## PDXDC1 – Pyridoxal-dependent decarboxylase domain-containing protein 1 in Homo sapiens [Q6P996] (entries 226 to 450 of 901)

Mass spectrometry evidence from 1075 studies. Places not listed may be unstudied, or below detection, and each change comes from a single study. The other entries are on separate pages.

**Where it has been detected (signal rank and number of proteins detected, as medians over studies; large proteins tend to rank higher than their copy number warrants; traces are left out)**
• CHP-212 cells [rank 850 of 1900 (1 study)]
• intestine [rank 940 of 2400 (2 studies, 920 to 970)]
• synovial fibroblasts [rank 1500 of 6000 (1 study)]
• NALM-6 cells [rank 1800 of 8100 (1 study)]
• tumor pericytes [rank 1500 of 5600 (1 study)]
• cultured cancer cells [rank 1800 of 8300 (1 study)]
• SD-1 cells [rank 1500 of 5700 (1 study)]
• NB1 cells [rank 1800 of 8300 (2 studies, 1400 to 2200)]
• A549 cells [rank 1600 of 6300 (27 studies, middle half 1100 to 1700)]
• SCC13 cells [rank 1300 of 4400 (1 study)]
• pancreatic stellate cells [rank 1300 of 4200 (1 study)]
• MOLT-4 cells [rank 1500 of 5600 (2 studies, 1300 to 1600)]
• nasal mucosa [rank 1300 of 4000 (1 study)]
• NT2 cells [rank 1600 of 6100 (2 studies, 960 to 2100)]
• Huh7 cells [rank 1700 of 7200 (11 studies, middle half 1100 to 2200)]
• BT-549 cells [rank 1500 of 5900 (4 studies, 1100 to 2200)]
• PLB-985 cells [rank 1500 of 5900 (1 study)]
• A1847 cells [rank 1300 of 4400 (1 study)]
• HL-60 cells [rank 1400 of 4800 (4 studies, 1000 to 1700)]
• SUM159PT cells [rank 1500 of 5600 (5 studies, 980 to 3100)]
• KURAMOCHI cells [rank 1400 of 5100 (1 study)]
• Merkel cell carcinoma xenograft tumor (Homo sapiens with Mus musculus) [rank 2100 of 11000 (1 study)]
• NT2-D1 cells [rank 1400 of 4800 (1 study)]
• WM239A cells [rank 1700 of 7200 (1 study)]
• ChiPS4 cells [rank 1300 of 3900 (1 study)]
• HCC1937 cells [rank 1300 of 4100 (1 study)]
• A431 cells [rank 1600 of 6200 (4 studies, 1300 to 3000)]
• Mono-Mac-6 cells [rank 1600 of 6000 (1 study)]
• HMy2.C1R cells [rank 1800 of 7700 (1 study)]
• NUGC-4 cells [rank 990 of 2300 (1 study)]
• ARPE-19 cells [rank 1700 of 6600 (2 studies, 1400 to 2000)]
• HFFF-TERT fibroblasts [rank 1700 of 6900 (2 studies)]
• CD8+ T cells [rank 1100 of 2900 (1 study)]
• adipose-derived stem cells [rank 1100 of 3100 (1 study)]
• HFFF-TERT fibroblasts (Homo sapiens with Vaccinia virus) [rank 1700 of 6900 (2 studies, 1500 to 1900)]
• synovial membrane [rank 1700 of 7000 (1 study)]
• HEK293 Flp-In cells [rank 1900 of 8400 (1 study)]
• MRC-5 cells [rank 1400 of 4700 (2 studies, 1400 to 1500)]
• HCT116 cells [rank 1600 of 5600 (30 studies, middle half 1400 to 1900)]
• bone marrow stromal stem cells [rank 1300 of 3700 (1 study)]
• A431/CCKBR cells [rank 1300 of 3500 (1 study)]
• coronary artery smooth muscle cells [rank 1300 of 3600 (2 studies, 1100 to 1500)]
• UT-7 cells [rank 1600 of 5900 (1 study)]
• cancer-associated fibroblasts [rank 1700 of 6700 (2 studies, 800 to 2700)]
• glioma stem cells [rank 1800 of 7000 (3 studies, 1700 to 3300)]
• MKN45 cells [rank 1100 of 2400 (1 study)]
• RC-K8 cells [rank 1900 of 7800 (1 study)]
• A549 cells (Homo sapiens with Severe acute respiratory syndrome coronavirus 2) [rank 1300 of 3600 (3 studies, 970 to 1700)]
• fibroblasts [rank 1800 of 6800 (5 studies, 810 to 3100)]
• SCaBER cells [rank 1600 of 5400 (1 study)]
• MUTZ-3 cells [rank 1400 of 4200 (1 study)]
• HPNE cells [rank 1500 of 4900 (1 study)]
• QH cells [rank 1300 of 3500 (1 study)]
• AGS cells [rank 1600 of 5300 (3 studies, 990 to 2000)]
• liver sinusoidal endothelial cells [rank 1800 of 6800 (1 study)]
• lymphoblastoid cells [rank 1300 of 3600 (2 studies, 930 to 1700)]
• VCaP cells [rank 1700 of 6300 (2 studies, 1700 to 1800)]
• MM6 cells [rank 1700 of 5900 (1 study)]
• HMC3 cells [rank 1900 of 8100 (2 studies, 1600 to 2300)]
• OV81.2 cells [rank 1800 of 7200 (1 study)]
• PSN1 cells [rank 2100 of 8900 (1 study)]
• MelJuSo cells [rank 1800 of 6700 (1 study)]
• OPM-2 cells [rank 2000 of 8100 (1 study)]
• AC16 cells (Homo sapiens with Severe acute respiratory syndrome coronavirus 2) [rank 1400 of 4400 (1 study)]
• PNT1A cells [rank 1600 of 5300 (1 study)]
• myoblasts [rank 1300 of 3400 (1 study)]
• mature monocyte-derived dendritic cells (Homo sapiens with human herpesvirus 2) [rank 1400 of 3800 (1 study)]
• pancreatic β-like cell spheroids [rank 1100 of 2400 (1 study)]
• bronchial epithelial cells (Homo sapiens with Severe acute respiratory syndrome coronavirus 2) [rank 1600 of 5400 (1 study)]
• HUVEC-CS cells [rank 1700 of 5900 (1 study)]
• OCI-AML2 cells [rank 1600 of 5200 (2 studies)]
• HK-2 cells (Homo sapiens with Severe acute respiratory syndrome coronavirus 2) [rank 1500 of 4300 (1 study)]
• iPSC-derived neuronal cells [rank 1900 of 7600 (1 study)]
• stem cell-derived islets [rank 1500 of 4700 (1 study)]
• myoblasts (Homo sapiens with Zika virus) [rank 1300 of 3300 (1 study)]
• bronchoalveolar lavage fluid [rank 1300 of 3300 (2 studies, 830 to 1700)]
• Huh7 cells (Homo sapiens with Severe acute respiratory syndrome coronavirus 2) [rank 1700 of 5900 (2 studies, 1200 to 2200)]
• HK-2 cells [rank 1500 of 4600 (2 studies, 1300 to 1800)]
• duodenum [rank 820 of 1300 (2 studies, 810 to 830)]
• SW480 and SW620 cells [rank 1400 of 3700 (1 study)]
• brain endothelial cells [rank 2100 of 8500 (1 study)]
• KM12 cells [rank 1700 of 5500 (2 studies, 1600 to 1700)]
• colon cancer cells [rank 1800 of 6100 (1 study)]
• SW48 cells [rank 1300 of 3400 (1 study)]
• bronchial epithelial cells (Homo sapiens with Severe acute respiratory syndrome-related coronavirus) [rank 1700 of 5400 (1 study)]
• nasal epithelium ALI culture (Homo sapiens with Severe acute respiratory syndrome coronavirus 2) [rank 1500 of 4300 (1 study)]
• hTERT-BJ-5ta fibroblasts [rank 1100 of 2300 (1 study)]
• LX-2 cells [rank 2000 of 7300 (2 studies, 1800 to 2100)]
• keratinocytes [rank 1600 of 4600 (2 studies, 1400 to 1700)]
• U1 cells (Homo sapiens with Human immunodeficiency virus 1) [rank 1800 of 6400 (1 study)]
• Capan-2 cells [rank 1400 of 3700 (2 studies, 1300 to 1500)]
• tear fluid [rank 1300 of 3100 (4 studies, 810 to 2100)]
• mesangial cells [rank 1900 of 6800 (1 study)]
• Huh1 cells [rank 1800 of 5900 (2 studies, 1700 to 1900)]
• nasal epithelium ALI culture [rank 1500 of 4300 (1 study)]
• SCC61 cells [rank 1300 of 3300 (1 study)]
• QBI-293 cells [rank 1900 of 7000 (1 study)]
• primary hepatocytes [rank 1700 of 5400 (2 studies, 1700 to 1800)]
• MM.1S cells [rank 1700 of 5400 (7 studies, 750 to 2200)]
• THP-1 cells [rank 1800 of 5900 (12 studies, middle half 1600 to 2200)]
• RS4;11 cells [rank 1800 of 5800 (1 study)]
• NCI-H1975 cells [rank 1700 of 5500 (2 studies, 1400 to 2100)]
• low-grade serous ovarian carcinoma cell lines [rank 1700 of 5500 (1 study)]
• T2 cells [rank 1600 of 4700 (1 study)]
• JHOC-5 cells [rank 2000 of 6900 (2 studies, 1900 to 2000)]
• lung endothelial cells [rank 2200 of 8500 (1 study)]
• dermal microvascular endothelial cells [rank 1900 of 6700 (2 studies, 1400 to 2500)]
• ascending colon [rank 1100 of 2300 (1 study)]
• kidney cortex [rank 1600 of 4600 (2 studies, 1300 to 1900)]
• HPAF-II cells [rank 1500 of 3800 (2 studies, 1300 to 1600)]
• aortic endothelial cells [rank 1900 of 6100 (2 studies, 1800 to 2000)]
• SW620 cells [rank 1900 of 6700 (4 studies, 1700 to 3200)]
• iPSC-derived macrophages [rank 1600 of 4500 (4 studies, 1400 to 2000)]
• HFF-1 cells (Homo sapiens with Human betaherpesvirus 5) [rank 1700 of 5100 (1 study)]
• blood outgrowth endothelial cells [rank 2200 of 8300 (1 study)]
• kidney endothelial cells [rank 2200 of 8500 (1 study)]
• olfactory neuroepithelial cells [rank 1300 of 2900 (1 study)]
• MKL-1 cells (Homo sapiens with Merkel cell polyomavirus) [rank 1500 of 3900 (1 study)]
• LP-1 cells [rank 2200 of 8100 (1 study)]
• NCI-H1650 cells [rank 1400 of 3300 (1 study)]
• monocytes [rank 1500 of 3900 (1 study)]
• sperm [rank 1600 of 4500 (6 studies, 1400 to 2600)]
• monocyte-derived mature dendritic cells (Homo sapiens with Human alphaherpesvirus 1) [rank 1500 of 3900 (1 study)]
• trophectoderm stem cells [rank 1300 of 3000 (1 study)]
• iPSC-derived microglia [rank 1900 of 6500 (3 studies, 1400 to 2500)]
• KBM-7 cells [rank 2100 of 7500 (1 study)]
• diffuse intrinsic pontine glioma cells [rank 1500 of 3800 (1 study)]
• U937 cells [rank 1800 of 5400 (6 studies, 680 to 2600)]
• microglia [rank 2100 of 7200 (1 study)]
• HFE cells [rank 1000 of 1700 (1 study)]
• H226 cells [rank 1400 of 3100 (1 study)]
• RPE1 cells [rank 1700 of 4600 (3 studies, 1600 to 2500)]
• THP-1 cells (Homo sapiens with Semliki Forest virus) [rank 1700 of 4900 (1 study)]
• KG-1a cells [rank 1900 of 6000 (1 study)]
• HaCaT cells [rank 2300 of 8400 (3 studies, 1500 to 3500)]
• HCT-15 cells [rank 1900 of 5900 (2 studies, 1100 to 2700)]
• PC-3 cells [rank 2000 of 6400 (9 studies, middle half 1600 to 2400)]
• aortic smooth muscle cells [rank 1800 of 5300 (1 study)]
• THP-1 macrophages [rank 1800 of 5200 (6 studies, 1400 to 3200)]
• monocyte-derived mature dendritic cells [rank 1500 of 3900 (1 study)]
• HUVEC [rank 2000 of 6500 (5 studies, 900 to 2400)]
• iPSC-derived cardiomyocytes [rank 2000 of 6400 (4 studies, 1800 to 3800)]
• N/TERT keratinocytes [rank 1700 of 4700 (1 study)]
• endothelial colony forming cells [rank 2300 of 8300 (1 study)]
• OMM2.5 cells [rank 1400 of 3400 (1 study)]
• SK-MEL-2 cells [rank 2000 of 6600 (1 study)]
• cardiac endothelial cells [rank 2300 of 8400 (1 study)]
• iPSC-derived myoblasts [rank 1900 of 5700 (1 study)]
• Ewing sarcoma xenograft tumors (Homo sapiens with Mus musculus) [rank 1900 of 5600 (1 study)]
• SQ20B cells [rank 1400 of 3200 (1 study)]
• cancer cell lines [rank 2100 of 6900 (2 studies, 1400 to 2800)]
• blastocyst [rank 1900 of 5800 (1 study)]
• cerebral organoids [rank 2100 of 6800 (5 studies, 1400 to 2600)]
• valve interstitial cells [rank 2200 of 7600 (1 study)]
• exocrine pancreas parenchyma [rank 1300 of 2500 (1 study)]
• iPSC-derived retinal pigment epithelium [rank 2200 of 7600 (1 study)]
• NB4 cells [rank 1800 of 4900 (2 studies, 1600 to 2000)]
• OVCAR-3 cells [rank 2400 of 8700 (2 studies, 2000 to 2700)]
• KG-1 cells [rank 2000 of 6000 (1 study)]
• Ramos cells [rank 1700 of 4500 (5 studies, 1500 to 2700)]
• GAMG cells [rank 2100 of 7000 (2 studies, 1700 to 2600)]
• soleus muscle [rank 1900 of 5800 (1 study)]
• HEK293 cells [rank 2000 of 6000 (40 studies, middle half 1600 to 2400)]
• umbilical vein endothelial cells [rank 1900 of 5600 (4 studies, 1500 to 2800)]
• dermal fibroblasts [rank 2000 of 5700 (8 studies, middle half 1700 to 2300)]
• lymphoma cell lines [rank 2500 of 9100 (1 study)]
• ME-1 cells [rank 2000 of 5800 (1 study)]
• monocyte-derived mature dendritic cells (Homo sapiens with Human alphaherpesvirus 2) [rank 1600 of 3900 (1 study)]
• HFFF2 cells [rank 2100 of 6700 (1 study)]
• T-ALL cells [rank 2300 of 7500 (1 study)]
• circulating osteoprogenitor cells [rank 1400 of 2900 (1 study)]
• SW1710 cells [rank 1300 of 2500 (1 study)]
• RKO cells [rank 2000 of 5600 (8 studies, middle half 1800 to 2100)]
• OCI-AML5 cells [rank 2000 of 5900 (1 study)]
• LS174T cells [rank 1800 of 4700 (2 studies, 1200 to 2400)]
• breast [rank 2100 of 6600 (2 studies, 1200 to 3100)]
• kidney [rank 1700 of 4200 (4 studies, 1200 to 2200)]
• coronary artery endothelial cells [rank 1800 of 4800 (2 studies, 1700 to 2000)]
• HAP1 cells [rank 2200 of 7000 (10 studies, middle half 1700 to 2400)]
• hepatic stellate cells [rank 2100 of 6400 (1 study)]
• WM-266-4 cells [rank 1300 of 2500 (1 study)]
• endothelial cells [rank 1800 of 4300 (1 study)]
• HFE145 cells [rank 1300 of 2400 (1 study)]
• JSQ-3 cells [rank 1500 of 3300 (1 study)]
• MOLM-13 cells [rank 1900 of 4800 (4 studies, 1300 to 2400)]
• hepatocytes [rank 1700 of 4100 (7 studies, 1300 to 2300)]
• MV4-11 cells [rank 2100 of 6300 (6 studies, 770 to 2800)]
• skin fibroblasts [rank 1700 of 4100 (7 studies, 1000 to 4100)]
• CHME3 cells [rank 1700 of 3800 (1 study)]
• IGROV1 cells [rank 1900 of 5200 (1 study)]
• peripheral blood mononuclear cells [rank 2100 of 6100 (4 studies, 1800 to 2900)]
• vertebra [rank 2000 of 5700 (1 study)]
• EBC-1 cells [rank 1900 of 5000 (2 studies, 1600 to 2200)]
• liver [rank 1900 of 4800 (18 studies, middle half 1500 to 2100)]
• T24 cells [rank 2100 of 5700 (3 studies, 690 to 2200)]
• HEL92.1.7 cells [rank 2100 of 5800 (1 study)]
• pericytes [rank 2200 of 6500 (1 study)]
• epithelium overlying fibroblastic foci [rank 1400 of 2500 (1 study)]
• H460 cells [rank 2200 of 6500 (1 study)]
• medulloblastoma tumor [rank 2500 of 8300 (1 study)]
• PL45 cells [rank 1400 of 2500 (1 study)]
• SIG-M5 cells [rank 2100 of 5800 (1 study)]
• brain microvascular endothelial cells [rank 1900 of 4900 (5 studies, 1400 to 2300)]
• B-ALL cells [rank 1200 of 1800 (1 study)]
• 1411H cells [rank 1200 of 2100 (1 study)]
• A673 cells [rank 2100 of 5900 (2 studies)]
• dental pulp stem cells [rank 1800 of 4400 (1 study)]
• bone marrow mesenchymal progenitor cells [rank 1600 of 3500 (1 study)]
• EOL-1 cells [rank 2100 of 5900 (1 study)]
• mature monocyte-derived dendritic cells [rank 1700 of 3800 (1 study)]
• BJ fibroblasts [rank 1400 of 2500 (1 study)]
• meibomian gland carcinoma cells [rank 1700 of 3800 (1 study)]
• AC16 cells [rank 2200 of 6500 (2 studies, 1600 to 2900)]
• SeAx cells [rank 1600 of 3500 (1 study)]
• kidney tubules [rank 1900 of 5000 (1 study)]
• HGEK-16 gingival keratinocytes [rank 1500 of 3100 (1 study)]
• C-28/I2 cells [rank 1700 of 3800 (1 study)]
• lung [rank 1900 of 4700 (7 studies, 830 to 2800)]
• SET-2 cells [rank 2100 of 5900 (1 study)]
• bone marrow mesenchymal stromal cells [rank 1900 of 4800 (2 studies, 1300 to 2600)]
• leukemic stem/progenitor cells [rank 2500 of 7800 (1 study)]
• retinal pigment epithelium [rank 2400 of 7100 (1 study)]
• CD34+ hematopoietic stem/progenitor cells [rank 2300 of 7000 (1 study)]
• LNCaP AI cells [rank 2300 of 6700 (1 study)]
• KGN cells [rank 1800 of 4100 (3 studies, 1100 to 2000)]